== 13-KODE ==

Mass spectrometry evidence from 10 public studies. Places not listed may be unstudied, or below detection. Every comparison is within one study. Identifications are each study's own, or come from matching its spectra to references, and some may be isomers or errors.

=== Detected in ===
blood plasma (Homo sapiens)	4 studies
corpus luteum (Bos taurus)	1 study
umbilical cord blood plasma (Homo sapiens)	1 study
bronchoalveolar lavage fluid (Macaca mulatta)	1 study
left lung (Macaca mulatta)	1 study
right lung (Macaca mulatta)	1 study
trachea (Macaca mulatta)	1 study
adipose tissue (Mus musculus)	1 study
blood plasma (Ovis aries)	1 study
adipose tissue (Ovis aries)	1 study
leaf (Zea mays)	1 study
leaf (Zea mays with Cochliobolus heterostrophus)	1 study

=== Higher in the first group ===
leaves of 14-day-old maize plants | heat stress at 38°C then return to 28°C vs constant 28°C, mock-inoculated | 3.6× (n=4)